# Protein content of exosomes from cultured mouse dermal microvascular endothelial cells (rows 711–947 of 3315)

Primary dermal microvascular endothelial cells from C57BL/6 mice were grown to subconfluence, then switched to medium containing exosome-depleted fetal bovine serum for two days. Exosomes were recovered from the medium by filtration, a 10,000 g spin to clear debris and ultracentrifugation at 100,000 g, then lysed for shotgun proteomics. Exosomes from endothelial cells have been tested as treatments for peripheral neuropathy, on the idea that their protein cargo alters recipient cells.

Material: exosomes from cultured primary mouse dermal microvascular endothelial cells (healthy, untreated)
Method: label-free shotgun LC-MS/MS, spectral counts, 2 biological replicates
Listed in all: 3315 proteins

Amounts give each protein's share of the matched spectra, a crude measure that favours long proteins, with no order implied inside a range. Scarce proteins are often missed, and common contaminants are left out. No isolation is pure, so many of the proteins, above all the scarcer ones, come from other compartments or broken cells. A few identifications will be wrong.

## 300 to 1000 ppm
Acot7 (Cytosolic acyl coenzyme A thioester hydrolase); Ampd3 (AMP deaminase 3); Aplp2 (Amyloid beta precursor like protein 2); Arf6 (ADP-ribosylation factor 6); Capza2 (F-actin-capping protein subunit alpha-2); Cav1 (Caveolin-1); Col1a2 (Collagen alpha-2(I) chain); Csrp1 (Cysteine and glycine-rich protein 1); Fmnl3 (Formin-like protein 3); H2ac20/Hist2h2aa1/H2aj (Histone H2A type 2-C); H3-5/H3c1/H3c2/… (Histone H3.3C); Hydin (Hydrocephalus-inducing protein); Kmt2c (Histone-lysine N-methyltransferase 2C); Ly6c1 (Lymphocyte antigen 6C1); Myo10 (Unconventional myosin-X); Nqo1 (NAD(P)H dehydrogenase [quinone] 1); Pak2 (Serine/threonine-protein kinase PAK 2); Pdcd10 (Programmed cell death protein 10); Pitpnb (Phosphatidylinositol transfer protein beta isoform); Plscr1 (Phospholipid scramblase 1); Rad23b (UV excision repair protein RAD23 homolog B); Rpl27a (Large ribosomal subunit protein uL15); Rpl32 (Large ribosomal subunit protein eL32); Rps23 (Small ribosomal subunit protein uS12); S100a10 (Protein S100-A10); Slc1a5 (Neutral amino acid transporter B(0)).
Slc34a2 (Sodium-dependent phosphate transport protein 2B); Slc38a2 (Sodium-coupled neutral amino acid symporter 2); Svil (Supervillin); Tmem30a (Cell cycle control protein 50A).

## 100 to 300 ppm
Abcc5 (ATP-binding cassette sub-family C member 5); Acaca (Acetyl-CoA carboxylase 1); Aco1 (Cytoplasmic aconitate hydratase); Adcy4 (Adenylate cyclase type 4); Ak1 (Adenylate kinase isoenzyme 1); Akr1a1 (Aldo-keto reductase family 1 member A1); Aldh9a1 (4-trimethylaminobutyraldehyde dehydrogenase); Alx1 (ALX homeobox protein 1); Ankfy1 (Rabankyrin-5); Ap1m1 (AP-1 complex subunit mu-1); Ap3b1 (AP-3 complex subunit beta-1); App (Amyloid-beta precursor protein); Arap3 (Arf-GAP with Rho-GAP domain, ANK repeat and PH domain-containing protein 3); Arfgef1 (Brefeldin A-inhibited guanine nucleotide-exchange protein 1); Arhgef2 (Rho guanine nucleotide exchange factor 2); Arhgef7 (Rho guanine nucleotide exchange factor 7); Arnt/Arnt2 (Aryl hydrocarbon receptor nuclear translocator); Arpc3 (Actin-related protein 2/3 complex subunit 3); Aspm (Abnormal spindle-like microcephaly-associated protein homolog); Atp2a2 (Sarcoplasmic/endoplasmic reticulum calcium ATPase 2); Atp5f1b (ATP synthase F(1) complex catalytic subunit beta, mitochondrial); Atp6v0a1 (V-type proton ATPase 116 kDa subunit a 1); Atp6v0d1 (V-type proton ATPase subunit d 1).
Atp6v1b2 (V-type proton ATPase subunit B, brain isoform); Atp6v1e1 (V-type proton ATPase subunit E 1); Atp9b (Probable phospholipid-transporting ATPase IIB); Atrnl1 (Attractin-like protein 1); Atrx (Transcriptional regulator ATRX); Banf1 (Barrier-to-autointegration factor); Bmpr2 (Bone morphogenetic protein receptor type-2); Brca2 (Breast cancer type 2 susceptibility protein homolog); Ccdc66 (Coiled-coil domain-containing protein 66); Cdh2 (Cadherin-2); Ceacam1 (Cell adhesion molecule CEACAM1); Cep350 (Centrosome-associated protein 350); Chmp1a (Charged multivesicular body protein 1a); Chmp3 (Charged multivesicular body protein 3); Ckap4 (Cytoskeleton-associated protein 4); Clic5 (Chloride intracellular channel protein 5); Col4a3 (Collagen alpha-3(IV) chain); Col5a2 (Collagen alpha-2(V) chain); Colgalt1 (Procollagen galactosyltransferase 1); Cops2 (COP9 signalosome complex subunit 2); Cpne3 (Copine-3); Crim1 (Cysteine-rich motor neuron 1 protein); Cul3 (Cullin-3).
Cul4b/Cul4a (Cullin-4B); Cul5 (Cullin-5); Dchs1 (Protocadherin-16); Dctn2 (Dynactin subunit 2); Ddx1 (ATP-dependent RNA helicase DDX1); Dhx9 (ATP-dependent RNA helicase A); Dkc1 (H/ACA ribonucleoprotein complex subunit DKC1); Dnajb4 (DnaJ homolog subfamily B member 4); Dnajc7 (DnaJ homolog subfamily C member 7); Dock3 (Dedicator of cytokinesis protein 3); Dock4 (Dedicator of cytokinesis protein 4); Dop1b (Protein DOP1B); Dync2h1 (Cytoplasmic dynein 2 heavy chain 1); Eea1 (Early endosome antigen 1); Eif3f (Eukaryotic translation initiation factor 3 subunit F); Eif4h (Eukaryotic translation initiation factor 4H); Elmo2 (Engulfment and cell motility protein 2); Epha4 (Ephrin type-A receptor 4); Erbb4 (Receptor tyrosine-protein kinase erbB-4); Erbin (Erbin); Exoc1 (Exocyst complex component 1); Exoc3 (Exocyst complex component 3); F11r (Junctional adhesion molecule A).
Fah (Fumarylacetoacetase); Fam234a (Protein FAM234A); Farsa (Phenylalanine--tRNA ligase alpha subunit); Farsb (Phenylalanine--tRNA ligase beta subunit); Fhod1 (FH1/FH2 domain-containing protein 1); Fsip2 (Fibrous sheath-interacting protein 2); Fth1 (Ferritin heavy chain); Ftl1 (Ferritin light chain 1); Glod4 (Glyoxalase domain-containing protein 4); Gng12 (Guanine nucleotide-binding protein G(I)/G(S)/G(O) subunit gamma-12); Golga7 (Golgin subfamily A member 7); Got2 (Aspartate aminotransferase, mitochondrial); Gprc5b (G-protein coupled receptor family C group 5 member B); Gpx4 (Phospholipid hydroperoxide glutathione peroxidase GPX4); Gsk3b (Glycogen synthase kinase-3 beta); Gstm1 (Glutathione S-transferase Mu 1); Heatr5b (HEAT repeat-containing protein 5B); Herc2 (E3 ubiquitin-protein ligase HERC2); Hexb (Beta-hexosaminidase subunit beta); Hnrnpk (Heterogeneous nuclear ribonucleoprotein K); Ide (Insulin-degrading enzyme); Idh1 (Isocitrate dehydrogenase [NADP] cytoplasmic); Il1rap (Interleukin-1 receptor accessory protein).
Inpp5a (Inositol polyphosphate-5-phosphatase A); Ipo5 (Importin-5); Iqcj-Schip1/Schip1 (IQCJ-SCHIP1 readthrough transcript protein); Itm2c (Integral membrane protein 2C); Jag1 (Protein jagged-1); Klc1 (Kinesin light chain 1); Kmt2a (Histone-lysine N-methyltransferase 2A); Kras (GTPase KRas); Lamp2 (Lysosome-associated membrane glycoprotein 2); Layn (Layilin); Lims1 (LIM and senescent cell antigen-like-containing domain protein 1); Ltbp3 (Latent-transforming growth factor beta-binding protein 3); Ly75 (Lymphocyte antigen 75); Map1b (Microtubule-associated protein 1B); Mapk1 (Mitogen-activated protein kinase 1); Mars1 (Methionine--tRNA ligase, cytoplasmic); Mast4 (Microtubule-associated serine/threonine-protein kinase 4); Matr3 (Matrin-3); Mcm5 (DNA replication licensing factor MCM5); Mob1b (MOB kinase activator 1B); Mta2 (Metastasis-associated protein MTA2); Mycbp2 (E3 ubiquitin-protein ligase MYCBP2); Myct1 (Myc target protein 1).
Myl6 (Myosin light polypeptide 6); Myo5a (Unconventional myosin-Va); Myo6 (Unconventional myosin-VI); Naa25 (N-alpha-acetyltransferase 25, NatB auxiliary subunit); Nck1 (SH2/SH3 adapter protein Nck1); Nme1 (Nucleoside diphosphate kinase A); Nmt1 (Glycylpeptide N-tetradecanoyltransferase 1); Nsd1 (Histone-lysine N-methyltransferase, H3 lysine-36 specific); Ostf1 (Osteoclast-stimulating factor 1); P4ha1 (Prolyl 4-hydroxylase subunit alpha-1); Pakap (PALM2-AKAP2 fusion protein); Parva (Alpha-parvin); Pds5b (Sister chromatid cohesion protein PDS5 homolog B); Phlda3 (Pleckstrin homology-like domain family A member 3); Plcb1 (1-phosphatidylinositol 4,5-bisphosphate phosphodiesterase beta-1); Plpp2 (Phospholipid phosphatase 2); Plxnc1 (Plexin-C1); Ppfia2 (Liprin-alpha-2); Prkacb (cAMP-dependent protein kinase catalytic subunit beta); Prkdc (DNA-dependent protein kinase catalytic subunit); Prss23 (Serine protease 23); Psma7 (Proteasome subunit alpha type-7); Psmc4 (26S proteasome regulatory subunit 6B).
Ptges3 (Prostaglandin E synthase 3); Ptk2 (Focal adhesion kinase 1); Ptpn12 (Tyrosine-protein phosphatase non-receptor type 12); Ptpn9 (Tyrosine-protein phosphatase non-receptor type 9); Rangap1 (Ran GTPase-activating protein 1); Rpl19 (Large ribosomal subunit protein eL19); Rpl21 (Large ribosomal subunit protein eL21); Rpl26 (Large ribosomal subunit protein uL24); Rpl34 (Large ribosomal subunit protein eL34); Rpl36a (Large ribosomal subunit protein eL42); Rps10 (Small ribosomal subunit protein eS10); Rps14 (Small ribosomal subunit protein uS11); Rps17 (Small ribosomal subunit protein eS17); Rps24 (Small ribosomal subunit protein eS24); Scarb2 (Lysosome membrane protein 2); Scarf2 (Scavenger receptor class F member 2); Sdcbp2 (Syntenin-2); Selp (P-selectin); Sema3f (Semaphorin-3F); Serpinh1 (Serpin H1); Setx (Probable helicase senataxin); Sfpq (Splicing factor, proline- and glutamine-rich); Slc23a2 (Solute carrier family 23 member 2).
Slc25a3 (Solute carrier family 25 member 3); Slc30a1 (Proton-coupled zinc antiporter SLC30A1); Slc4a7 (Sodium bicarbonate cotransporter 3); Slc5a3 (Sodium/myo-inositol cotransporter); Slfn5 (Schlafen family member 5); Slit3 (Slit homolog 3 protein); Smarca5 (SWI/SNF-related matrix-associated actin-dependent regulator of chromatin subfamily A member 5); Smc1a (Structural maintenance of chromosomes protein 1A); Snrnp70 (U1 small nuclear ribonucleoprotein 70 kDa); Sod1 (Superoxide dismutase [Cu-Zn]); Sparc (SPARC); Spen (Msx2-interacting protein); Spon1 (Spondin-1); Srrm2 (Serine/arginine repetitive matrix protein 2); Srsf2 (Serine/arginine-rich splicing factor 2); Stub1 (E3 ubiquitin-protein ligase CHIP); Stx4 (Syntaxin-4); Tanc1 (Protein TANC1); Tes (Testin); Thsd1 (Thrombospondin type-1 domain-containing protein 1); Thsd7a (Thrombospondin type-1 domain-containing protein 7A); Tm9sf2 (Transmembrane 9 superfamily member 2); Tmem176b (Transmembrane protein 176B).
Tmem87a (Transmembrane protein 87A); Tom1 (Target of Myb1 membrane trafficking protein); Tpm3 (Tropomyosin alpha-3 chain); Tpt1 (Translationally-controlled tumor protein); Trio (Triple functional domain protein); Ttyh3 (Protein tweety homolog 3); Ube2n (Ubiquitin-conjugating enzyme E2 N); Ubtd1 (Ubiquitin domain-containing protein 1); Usp8 (Ubiquitin carboxyl-terminal hydrolase 8); Uxs1 (UDP-glucuronic acid decarboxylase 1); Vamp3 (Vesicle-associated membrane protein 3); Vdac2 (Non-selective voltage-gated ion channel VDAC2); Vps13c (Intermembrane lipid transfer protein VPS13C); Vps26a (Vacuolar protein sorting-associated protein 26A); Vps36 (Vacuolar protein-sorting-associated protein 36); Vps4a (Vacuolar protein sorting-associated protein 4A); Vps51 (Vacuolar protein sorting-associated protein 51 homolog); Wasf2 (Actin-binding protein WASF2); Wbp2 (WW domain-binding protein 2); Wwp2 (NEDD4-like E3 ubiquitin-protein ligase WWP2); Zdhhc5 (Palmitoyltransferase ZDHHC5); Zfhx4 (Zinc finger homeobox protein 4); Znf318 (Zinc finger protein 318).